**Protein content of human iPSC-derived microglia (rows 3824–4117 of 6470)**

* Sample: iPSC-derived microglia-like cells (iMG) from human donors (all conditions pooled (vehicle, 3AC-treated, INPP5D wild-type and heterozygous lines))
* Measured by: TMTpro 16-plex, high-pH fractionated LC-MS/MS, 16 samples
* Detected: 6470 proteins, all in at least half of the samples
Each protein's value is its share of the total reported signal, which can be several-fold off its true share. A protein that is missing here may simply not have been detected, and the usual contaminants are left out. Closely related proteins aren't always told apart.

* NUDT4 (Diphosphoinositol polyphosphate phosphohydrolase 2) [Q9NZJ9] — 42 ppm
* RABGAP1L (Rab GTPase-activating protein 1-like) [Q5R372] — 42 ppm
* C9orf78 (Splicing factor C9orf78) [Q9NZ63] — 42 ppm
* MRPS35 (Small ribosomal subunit protein mS35) [P82673] — 42 ppm
* DFFA (DNA fragmentation factor subunit alpha) [O00273] — 42 ppm
* RGS19 (Regulator of G-protein signaling 19) [P49795] — 42 ppm
* SNRNP27 (U4/U6.U5 small nuclear ribonucleoprotein 27 kDa protein) [Q8WVK2] — 42 ppm
* NDUFB4 (NADH dehydrogenase [ubiquinone] 1 beta subcomplex subunit 4) [O95168] — 42 ppm
* NGLY1 (Peptide-N(4)-(N-acetyl-beta-glucosaminyl)asparagine amidase) [Q96IV0] — 42 ppm
* MPV17 (Protein Mpv17) [B5MCF8] — 42 ppm
* SRGN (Serglycin) [P10124] — 42 ppm
* MRPS23 (Small ribosomal subunit protein mS23) [Q9Y3D9] — 42 ppm
* GCDH (Glutaryl-CoA dehydrogenase, mitochondrial) [Q92947] — 42 ppm
* MBD1 (Methyl-CpG-binding domain protein 1) [Q9UIS9] — 42 ppm
* DNAJB14 (DnaJ homolog subfamily B member 14) [Q8TBM8] — 42 ppm
* ADD3 (Gamma-adducin) [Q9UEY8] — 42 ppm
* C12orf57 (Protein C10) [Q99622] — 42 ppm
* FCSK (L-fucose kinase) [Q8N0W3] — 42 ppm
* OXR1 (Oxidation resistance protein 1) [Q8N573] — 42 ppm
* N4BP2 (NEDD4-binding protein 2) [Q86UW6] — 42 ppm
* CMTR2 (Cap-specific mRNA (nucleoside-2'-O-)-methyltransferase 2) [Q8IYT2] — 42 ppm
* TNFRSF1B (Tumor necrosis factor receptor superfamily member 1B) [P20333] — 42 ppm
* ZMYM3 (Zinc finger MYM-type protein 3) [Q14202] — 42 ppm
* MOB3C (MOB kinase activator 3C) [Q70IA8] — 41 ppm
* TRAM1 (Translocating chain-associated membrane protein 1) [Q15629] — 41 ppm
* LRRC25 (Leucine-rich repeat-containing protein 25) [Q8N386] — 41 ppm
* LEO1 (RNA polymerase-associated protein LEO1) [Q8WVC0] — 41 ppm
* RNF123 (E3 ubiquitin-protein ligase RNF123) [Q5XPI4] — 41 ppm
* ELMOD2 (ELMO domain-containing protein 2) [Q8IZ81] — 41 ppm
* KGD4 (Alpha-ketoglutarate dehydrogenase component 4) [P82909] — 41 ppm
* GPAT4 (Glycerol-3-phosphate acyltransferase 4) [Q86UL3] — 41 ppm
* ELF1 (ETS-related transcription factor Elf-1) [P32519] — 41 ppm
* ZFPL1 (Zinc finger protein-like 1) [E9PNY1] — 41 ppm
* POLG (DNA polymerase subunit gamma-1) [P54098] — 41 ppm
* DHCR7 (7-dehydrocholesterol reductase) [Q9UBM7] — 41 ppm
* ATAD2B (ATPase family AAA domain-containing protein 2B) [Q9ULI0] — 41 ppm
* UBE2G2 (Ubiquitin-conjugating enzyme E2 G2) [P60604] — 41 ppm
* COPS7A (COP9 signalosome complex subunit 7a) [Q9UBW8] — 41 ppm
* DOHH (Deoxyhypusine hydroxylase) [Q9BU89] — 41 ppm
* RALA (Ras-related protein Ral-A) [H7C3P7] — 41 ppm
* MRPL54 (Large ribosomal subunit protein mL54) [Q6P161] — 41 ppm
* TAP2 (Antigen peptide transporter 2) [Q03519] — 41 ppm
* EEIG2 (EEIG family member 2) [Q5T8I3] — 41 ppm
* C9orf72 (Guanine nucleotide exchange C9orf72) [A0A2R8Y5K2] — 41 ppm
* POLR2J (DNA-directed RNA polymerase II subunit RPB11-a) [P52435] — 41 ppm
* LTV1 (Protein LTV1 homolog) [Q96GA3] — 41 ppm
* KRAS (GTPase KRas) [P01116] — 41 ppm
* P2RY13 (P2Y purinoceptor 13) [Q9BPV8] — 41 ppm
* NAA25 (N-alpha-acetyltransferase 25, NatB auxiliary subunit) [Q14CX7] — 41 ppm
* KPNA6 (Importin subunit alpha-7) [O60684] — 41 ppm
* DYM (Dymeclin) [Q7RTS9] — 41 ppm
* TXNRD2 (Thioredoxin reductase 2, mitochondrial) [A0A182DWF2] — 41 ppm
* HMCES (Abasic site processing protein HMCES) [Q96FZ2] — 41 ppm
* MRPS21 (Small ribosomal subunit protein bS21m) [P82921] — 41 ppm
* ARGLU1 (Arginine and glutamate-rich protein 1) [Q9NWB6] — 41 ppm
* FBXL20 (F-box/LRR-repeat protein 20) [Q96IG2] — 41 ppm
* LMF2 (Lipase maturation factor 2) [Q9BU23] — 41 ppm
* STRN4 (Striatin-4) [Q9NRL3] — 41 ppm
* OGFOD2 (2-oxoglutarate and iron-dependent oxygenase domain-containing protein 2) [Q6N063] — 41 ppm
* ARMC6 (Armadillo repeat-containing protein 6) [Q6NXE6] — 41 ppm
* JAGN1 (Protein jagunal homolog 1) [Q8N5M9] — 41 ppm
* NUDT16 (U8 snoRNA-decapping enzyme) [Q96DE0] — 41 ppm
* SURF4 (Surfeit locus protein 4) [O15260] — 41 ppm
* EP400 (E1A-binding protein p400) [Q96L91] — 41 ppm
* NCOR1 (Nuclear receptor corepressor 1) [O75376] — 41 ppm
* ERGIC3 (Endoplasmic reticulum-Golgi intermediate compartment protein 3) [H0Y5K5] — 40 ppm
* SHOC2 (Leucine-rich repeat protein SHOC-2) [Q9UQ13] — 40 ppm
* NOP9 (Nucleolar protein 9) [Q86U38] — 40 ppm
* WDR89 (WD repeat-containing protein 89) [Q96FK6] — 40 ppm
* INPP5K (Inositol polyphosphate 5-phosphatase K) [Q9BT40] — 40 ppm
* PSPH (Phosphoserine phosphatase) [P78330] — 40 ppm
* EXOC6B (Exocyst complex component 6B) [Q9Y2D4] — 40 ppm
* USP48 (Ubiquitin carboxyl-terminal hydrolase 48) [Q86UV5] — 40 ppm
* EXOSC5 (Exosome complex component RRP46) [Q9NQT4] — 40 ppm
* MSRB2 (Methionine-R-sulfoxide reductase B2, mitochondrial) [Q9Y3D2] — 40 ppm
* DTNA (Dystrobrevin alpha) [Q9Y4J8] — 40 ppm
* MKNK1 (MAP kinase-interacting serine/threonine-protein kinase 1) [A0A499FJN1] — 40 ppm
* BRAP (BRCA1-associated protein) [J3KNN7] — 40 ppm
* CRELD1 (Protein disulfide isomerase CRELD1) [Q96HD1] — 40 ppm
* DENND10 (DENN domain-containing protein 10) [Q8TCE6] — 40 ppm
* CBX1 (Chromobox protein homolog 1) [J3KS05] — 40 ppm
* RNASEH2B (Ribonuclease H2 subunit B) [Q5TBB1] — 40 ppm
* ARID2 (AT-rich interactive domain-containing protein 2) [F8WCU9] — 40 ppm
* NT5DC1 (5'-nucleotidase domain-containing protein 1) [Q5TFE4] — 40 ppm
* PET100 (Protein PET100 homolog, mitochondrial) [A0A0A0MSK2] — 40 ppm
* CHKB (Choline/ethanolamine kinase) [Q9Y259] — 40 ppm
* CTBP2 (C-terminal-binding protein 2) [P56545] — 40 ppm
* GATAD2A (Transcriptional repressor p66-alpha) [Q86YP4] — 40 ppm
* MRPL24 (Large ribosomal subunit protein uL24m) [Q96A35] — 40 ppm
* VTI1A (Vesicle transport through interaction with t-SNAREs homolog 1A) [Q96AJ9] — 40 ppm
* MRPL16 (39S ribosomal protein L16, mitochondrial) [E9PI14] — 40 ppm
* SLAIN2 (SLAIN motif-containing protein 2) [Q9P270] — 40 ppm
* SSNA1 (Microtubule nucleation factor SSNA1) [O43805] — 40 ppm
* NUDCD2 (NudC domain-containing protein 2) [Q8WVJ2] — 40 ppm
* STX18 (Syntaxin-18) [Q9P2W9] — 40 ppm
* TUBB6 (Tubulin beta-6 chain) [Q9BUF5] — 40 ppm
* TRIP6 (Thyroid receptor-interacting protein 6) [Q15654] — 40 ppm
* FAM32A (Protein FAM32A) [K7ELZ8] — 40 ppm
* RABGGTB (Geranylgeranyl transferase type-2 subunit beta) [P53611] — 40 ppm
* AP1S2 (AP-1 complex subunit sigma-2) [P56377] — 40 ppm
* UBLCP1 (Ubiquitin-like domain-containing CTD phosphatase 1) [Q8WVY7] — 40 ppm
* ATAD2 (ATPase family AAA domain-containing protein 2) [Q6PL18] — 40 ppm
* ERGIC2 (Endoplasmic reticulum-Golgi intermediate compartment protein 2) [A0A087WU02] — 40 ppm
* MCUR1 (Mitochondrial calcium uniporter regulator 1) [Q96AQ8] — 40 ppm
* ERAP2 (Endoplasmic reticulum aminopeptidase 2) [Q6P179] — 40 ppm
* PITHD1 (PITH domain-containing protein 1) [Q9GZP4] — 40 ppm
* LSM5 (U6 snRNA-associated Sm-like protein LSm5) [Q9Y4Y9] — 40 ppm
* MARF1 (Meiosis regulator and mRNA stability factor 1) [Q9Y4F3] — 40 ppm
* GK (Glycerol kinase) [P32189] — 40 ppm
* VPS13A (Intermembrane lipid transfer protein VPS13A) [Q96RL7] — 40 ppm
* DDX10 (Probable ATP-dependent RNA helicase DDX10) [Q13206] — 40 ppm
* CD63 (Tetraspanin) [F8VWK8] — 40 ppm
* RIDA (2-iminobutanoate/2-iminopropanoate deaminase) [P52758] — 40 ppm
* FYTTD1 (UAP56-interacting factor) [Q96QD9] — 40 ppm
* GTF2E1 (General transcription factor IIE subunit 1) [P29083] — 40 ppm
* GABARAP (Gamma-aminobutyric acid receptor-associated protein) [O95166] — 39 ppm
* UTP6 (U3 small nucleolar RNA-associated protein 6 homolog) [Q9NYH9] — 39 ppm
* TPCN1 (Two pore calcium channel protein 1) [B7Z3R2] — 39 ppm
* SAP30 (Histone deacetylase complex subunit SAP30) [O75446] — 39 ppm
* HIRIP3 (HIRA-interacting protein 3) [Q9BW71] — 39 ppm
* SPATA13 (Spermatogenesis-associated protein 13) [Q96N96] — 39 ppm
* SRBD1 (S1 RNA-binding domain-containing protein 1) [Q8N5C6] — 39 ppm
* MRPL17 (Large ribosomal subunit protein bL17m) [Q9NRX2] — 39 ppm
* ASPSCR1 (Tether containing UBX domain for GLUT4) [Q9BZE9] — 39 ppm
* PPARD (Peroxisome proliferator-activated receptor delta) [Q03181] — 39 ppm
* PPFIBP2 (Liprin-beta-2) [Q8ND30] — 39 ppm
* USP16 (Ubiquitin carboxyl-terminal hydrolase 16) [Q9Y5T5] — 39 ppm
* SVBP (Small vasohibin-binding protein) [Q8N300] — 39 ppm
* PRIM1 (DNA primase) [A0A5F9ZHB6] — 39 ppm
* DDX56 (Probable ATP-dependent RNA helicase DDX56) [Q9NY93] — 39 ppm
* TXLNG (Gamma-taxilin) [Q9NUQ3] — 39 ppm
* DCP1A (mRNA-decapping enzyme 1A) [Q9NPI6] — 39 ppm
* LARP4 (La-related protein 4) [Q71RC2] — 39 ppm
* RPS6KB2 (Ribosomal protein S6 kinase beta-2) [Q9UBS0] — 39 ppm
* PPP1R12C (Protein phosphatase 1 regulatory subunit 12C) [Q9BZL4] — 39 ppm
* MRPL2 (39S ribosomal protein L2, mitochondrial) [C9IY40] — 39 ppm
* BMS1 (Ribosome biogenesis protein BMS1 homolog) [Q14692] — 39 ppm
* CETN2 (Centrin-2) [P41208] — 39 ppm
* MEFV (Pyrin) [O15553] — 39 ppm
* CASP4 (Caspase-4) [P49662] — 39 ppm
* TRPV4 (Transient receptor potential cation channel subfamily V member 4) [Q9HBA0] — 39 ppm
* DDX28 (Probable ATP-dependent RNA helicase DDX28) [Q9NUL7] — 39 ppm
* SEC61B (Protein transport protein Sec61 subunit beta) [P60468] — 39 ppm
* DR1 (Protein Dr1) [Q01658] — 39 ppm
* PHPT1 (14 kDa phosphohistidine phosphatase) [Q9NRX4] — 39 ppm
* POMP (Proteasome maturation protein) [Q9Y244] — 39 ppm
* GON7 (EKC/KEOPS complex subunit GON7) [Q9BXV9] — 39 ppm
* NDUFS6 (NADH dehydrogenase [ubiquinone] iron-sulfur protein 6, mitochondrial) [O75380] — 39 ppm
* PLEKHF2 (Pleckstrin homology domain-containing family F member 2) [Q9H8W4] — 39 ppm
* HSPB1 (Heat shock protein beta-1) [P04792] — 39 ppm
* MMTAG2 (Multiple myeloma tumor-associated protein 2) [Q9BU76] — 39 ppm
* LENG8 (Leukocyte receptor cluster member 8) [A0A087WUE4] — 39 ppm
* USP11 (Ubiquitin carboxyl-terminal hydrolase 11) [P51784] — 39 ppm
* WIZ (Protein Wiz) [B9EGQ5] — 39 ppm
* EHMT1 (Histone-lysine N-methyltransferase EHMT1) [Q9H9B1] — 39 ppm
* ANTXR1 (Anthrax toxin receptor 1) [Q9H6X2] — 39 ppm
* SIPA1L3 (Signal-induced proliferation-associated 1-like protein 3) [O60292] — 39 ppm
* LRRFIP2 (Leucine-rich repeat flightless-interacting protein 2) [Q9Y608] — 39 ppm
* PSMF1 (Proteasome inhibitor PI31 subunit) [Q92530] — 39 ppm
* CRYZ (Quinone oxidoreductase) [A6NP24] — 39 ppm
* CFAP20 (Cilia- and flagella-associated protein 20) [Q9Y6A4] — 39 ppm
* CD4 (T-cell surface glycoprotein CD4) [P01730] — 39 ppm
* CDK12 (Cyclin-dependent kinase 12) [Q9NYV4] — 39 ppm
* SNAPIN (SNARE-associated protein Snapin) [O95295] — 39 ppm
* MAD1L1 (Mitotic spindle assembly checkpoint protein MAD1) [Q9Y6D9] — 39 ppm
* CDKAL1 (Threonylcarbamoyladenosine tRNA methylthiotransferase) [Q5VV42] — 38 ppm
* NUDT1 (Oxidized purine nucleoside triphosphate hydrolase) [P36639] — 38 ppm
* SYAP1 (Synapse-associated protein 1) [Q96A49] — 38 ppm
* GSTM1 (Glutathione S-transferase Mu 1) [P09488] — 38 ppm
* CCDC186 (Coiled-coil domain-containing protein 186) [Q7Z3E2] — 38 ppm
* POLD2 (DNA polymerase delta subunit 2) [P49005] — 38 ppm
* SMCR7L (Mitochondrial dynamics protein MID51) [B0QY95] — 38 ppm
* STRN3 (Striatin-3) [Q13033] — 38 ppm
* USF1 (Upstream stimulatory factor 1) [P22415] — 38 ppm
* COMMD3 (COMM domain-containing protein 3) [Q9UBI1] — 38 ppm
* MED16 (Mediator of RNA polymerase II transcription subunit 16) [U3KQB4] — 38 ppm
* MCFD2 (Multiple coagulation factor deficiency protein 2) [Q8NI22] — 38 ppm
* NUBP1 (Cytosolic Fe-S cluster assembly factor NUBP1) [P53384] — 38 ppm
* NLE1 (Notchless protein homolog 1) [A0A0A0MRH0] — 38 ppm
* RABL2B (Rab-like protein 2B) [Q9UNT1] — 38 ppm
* MRPL35 (Large ribosomal subunit protein bL35m) [Q9NZE8] — 38 ppm
* NANP (N-acylneuraminate-9-phosphatase) [Q8TBE9] — 38 ppm
* PTPN2 (Tyrosine-protein phosphatase non-receptor type 2) [P17706] — 38 ppm
* ADGRE5 (Adhesion G protein-coupled receptor E5) [P48960] — 38 ppm
* NF2 (Merlin) [P35240] — 38 ppm
* NFAM1 (NFAT activation molecule 1) [Q8NET5] — 38 ppm
* ATP8B4 (Probable phospholipid-transporting ATPase IM) [Q8TF62] — 38 ppm
* AMDHD2 (N-acetylglucosamine-6-phosphate deacetylase) [Q9Y303] — 38 ppm
* COA6 (Cytochrome c oxidase assembly factor 6 homolog) [Q5JTJ3] — 38 ppm
* CD33 (Myeloid cell surface antigen CD33) [P20138] — 38 ppm
* USP34 (Ubiquitin carboxyl-terminal hydrolase 34) [Q70CQ2] — 38 ppm
* ENDOG (Endonuclease G, mitochondrial) [Q14249] — 38 ppm
* DEPTOR (DEP domain-containing mTOR-interacting protein) [Q8TB45] — 38 ppm
* RAB22A (Ras-related protein Rab-22A) [Q9UL26] — 38 ppm
* NUP37 (Nucleoporin Nup37) [Q8NFH4] — 38 ppm
* ITM2B (Integral membrane protein 2B) [Q9Y287] — 38 ppm
* TSPO (Translocator protein) [P30536] — 38 ppm
* STX4 (Syntaxin-4) [Q12846] — 38 ppm
* CAMSAP2 (Calmodulin-regulated spectrin-associated protein 2) [Q08AD1] — 38 ppm
* MED14 (Mediator of RNA polymerase II transcription subunit 14) [O60244] — 38 ppm
* TELO2 (Telomere length regulation protein TEL2 homolog) [Q9Y4R8] — 37 ppm
* SYNE3 (Nesprin-3) [Q6ZMZ3] — 37 ppm
* DCTD (Deoxycytidylate deaminase) [P32321] — 37 ppm
* NHSL1 (NHS-like protein 1) [Q5SYE7] — 37 ppm
* NHP2 (H/ACA ribonucleoprotein complex subunit 2) [Q9NX24] — 37 ppm
* YIPF5 (Protein YIPF5) [Q969M3] — 37 ppm
* TOE1 (Target of EGR1 protein 1) [Q96GM8] — 37 ppm
* INTS2 (Integrator complex subunit 2) [J3KMZ7] — 37 ppm
* TCF20 (Transcription factor 20) [Q9UGU0] — 37 ppm
* MTX1 (Metaxin-1) [Q13505] — 37 ppm
* UNC119 (Protein unc-119 homolog A) [Q13432] — 37 ppm
* RANBP6 (Ran-binding protein 6) [O60518] — 37 ppm
* NUDT2 (Bis(5'-nucleosyl)-tetraphosphatase [asymmetrical]) [P50583] — 37 ppm
* SH3BP2 (SH3 domain-binding protein 2) [P78314] — 37 ppm
* NDUFA11 (NADH dehydrogenase [ubiquinone] 1 alpha subcomplex subunit 11) [Q86Y39] — 37 ppm
* AGPAT5 (1-acyl-sn-glycerol-3-phosphate acyltransferase epsilon) [Q9NUQ2] — 37 ppm
* CEPT1 (Choline/ethanolaminephosphotransferase 1) [A0A0C4DGS9] — 37 ppm
* STX11 (Syntaxin-11) [O75558] — 37 ppm
* COG2 (Conserved oligomeric Golgi complex subunit 2) [Q14746] — 37 ppm
* PGGT1B (Geranylgeranyl transferase type-1 subunit beta) [P53609] — 37 ppm
* ACTR1B (Beta-centractin) [P42025] — 37 ppm
* IBA57 (Iron-sulfur cluster assembly factor IBA57, mitochondrial) [Q5T440] — 37 ppm
* DLGAP4 (Disks large-associated protein 4) [Q9Y2H0] — 37 ppm
* RELCH (RAB11-binding protein RELCH) [A0A2R8Y566] — 37 ppm
* SRP19 (Signal recognition particle 19 kDa protein) [P09132] — 37 ppm
* RNF14 (E3 ubiquitin-protein ligase RNF14) [Q9UBS8] — 37 ppm
* FBXO11 (F-box only protein 11) [Q86XK2] — 37 ppm
* ZNF644 (Zinc finger protein 644) [Q9H582] — 37 ppm
* MTIF3 (Translation initiation factor IF-3, mitochondrial) [Q9H2K0] — 37 ppm
* STK3 (Serine/threonine-protein kinase 3) [Q13188] — 37 ppm
* KIF22 (Kinesin-like protein KIF22) [Q14807] — 37 ppm
* XPNPEP3 (Xaa-Pro aminopeptidase 3) [Q9NQH7] — 37 ppm
* CHCHD1 (Small ribosomal subunit protein mS37) [Q96BP2] — 37 ppm
* HS1BP3 (HCLS1-binding protein 3) [Q53T59] — 37 ppm
* CMC2 (COX assembly mitochondrial protein 2 homolog) [Q9NRP2] — 37 ppm
* TAX1BP3 (Tax1-binding protein 3) [O14907] — 37 ppm
* PANK2 (Pantothenate kinase 2, mitochondrial) [Q9BZ23] — 36 ppm
* ITSN1 (Intersectin-1) [F8W7U0] — 36 ppm
* DCAF5 (DDB1- and CUL4-associated factor 5) [Q96JK2] — 36 ppm
* PCBD2 (Pterin-4-alpha-carbinolamine dehydratase 2) [Q9H0N5] — 36 ppm
* EIF1AD (Probable RNA-binding protein EIF1AD) [Q8N9N8] — 36 ppm
* IGSF6 (Immunoglobulin superfamily member 6) [O95976] — 36 ppm
* COG6 (Conserved oligomeric Golgi complex subunit 6) [Q9Y2V7] — 36 ppm
* PHAX (Phosphorylated adapter RNA export protein) [Q9H814] — 36 ppm
* AAMDC (Mth938 domain-containing protein) [E9PNP3] — 36 ppm
* RTN4IP1 (NAD(P)H oxidoreductase RTN4IP1, mitochondrial) [Q8WWV3] — 36 ppm
* SAR1B (Small COPII coat GTPase SAR1B) [Q9Y6B6] — 36 ppm
* GHDC (GH3 domain-containing protein) [Q8N2G8] — 36 ppm
* PTDSS1 (Phosphatidylserine synthase 1) [P48651] — 36 ppm
* EIF2D (Eukaryotic translation initiation factor 2D) [P41214] — 36 ppm
* HEATR5A (HEAT repeat-containing protein 5A) [Q86XA9] — 36 ppm
* BUD13 (BUD13 homolog) [Q9BRD0] — 36 ppm
* DCAF7 (DDB1- and CUL4-associated factor 7) [P61962] — 36 ppm
* ELL (RNA polymerase II elongation factor ELL) [P55199] — 36 ppm
* ACP6 (Lysophosphatidic acid phosphatase type 6) [Q9NPH0] — 36 ppm
* KIN (DNA/RNA-binding protein KIN17) [O60870] — 36 ppm
* UBP1 (Upstream-binding protein 1) [Q9NZI7] — 36 ppm
* TGOLN2 (Trans-Golgi network integral membrane protein 2) [O43493] — 36 ppm
* POLR2D (DNA-directed RNA polymerase II subunit RPB4) [O15514] — 36 ppm
* NUSAP1 (Nucleolar and spindle-associated protein 1) [Q9BXS6] — 36 ppm
* MINK1 (Misshapen-like kinase 1) [Q8N4C8] — 36 ppm
* WIPI2 (WD repeat domain phosphoinositide-interacting protein 2) [Q9Y4P8] — 36 ppm
* PITPNC1 (Cytoplasmic phosphatidylinositol transfer protein 1) [A0A0C4DGP0] — 36 ppm
* ERMP1 (Endoplasmic reticulum metallopeptidase 1) [Q7Z2K6] — 36 ppm
* ADCY7 (Adenylate cyclase type 7) [P51828] — 36 ppm
* SULT1A1 (Sulfotransferase 1A1) [P50225] — 36 ppm
* NAA16 (N-alpha-acetyltransferase 16, NatA auxiliary subunit) [Q6N069] — 36 ppm
* TMEM167B (Protein kish-B) [A0A494C0V7] — 36 ppm
* TRMT5 (tRNA (guanine(37)-N(1))-methyltransferase) [Q32P41] — 36 ppm
* RALBP1 (RalA-binding protein 1) [Q15311] — 36 ppm
* DENND4A (C-myc promoter-binding protein) [Q7Z401] — 36 ppm
* PDCL (Phosducin-like protein) [Q13371] — 36 ppm
* GET4 (Golgi to ER traffic protein 4 homolog) [Q7L5D6] — 36 ppm
* SLC38A9 (Sodium-coupled neutral amino acid transporter 9) [E7ESU6] — 36 ppm
* VAMP2 (Vesicle-associated membrane protein 2) [P63027] — 36 ppm
* MRPL40 (Large ribosomal subunit protein mL40) [Q9NQ50] — 35 ppm
* TECPR1 (Tectonin beta-propeller repeat-containing protein 1) [Q7Z6L1] — 35 ppm
* HLA-C (HLA class I histocompatibility antigen, C alpha chain) [P10321] — 35 ppm
* SIRT1 (NAD-dependent protein deacetylase sirtuin-1) [Q96EB6] — 35 ppm
* BAG1 (BAG family molecular chaperone regulator 1) [Q99933] — 35 ppm
* ZNFX1 (NFX1-type zinc finger-containing protein 1) [Q9P2E3] — 35 ppm
* MST4 (Serine/threonine-protein kinase 26) [Q8NBY1] — 35 ppm
* UPF3B (Regulator of nonsense transcripts 3B) [Q9BZI7] — 35 ppm
* ZFP36L1 (mRNA decay activator protein ZFP36L1) [Q07352] — 35 ppm
* DHODH (Dihydroorotate dehydrogenase (quinone), mitochondrial) [Q02127] — 35 ppm
* PLCL2 (Inactive phospholipase C-like protein 2) [Q9UPR0] — 35 ppm
* UBE4B (Ubiquitin conjugation factor E4 B) [O95155] — 35 ppm
* FOXRED1 (FAD-dependent oxidoreductase domain-containing protein 1) [Q96CU9] — 35 ppm
* IFNGR1 (Interferon gamma receptor 1) [A0A2R8YFL3] — 35 ppm
* POLR1G (DNA-directed RNA polymerase I subunit RPA34) [O15446] — 35 ppm
* BNIP1 (Vesicle transport protein SEC20) [Q12981] — 35 ppm
* FCHSD1 (F-BAR and double SH3 domains protein 1) [Q86WN1] — 35 ppm
* USP19 (Ubiquitin carboxyl-terminal hydrolase 19) [O94966] — 35 ppm
* CNOT7 (CCR4-NOT transcription complex subunit 7) [Q9UIV1] — 35 ppm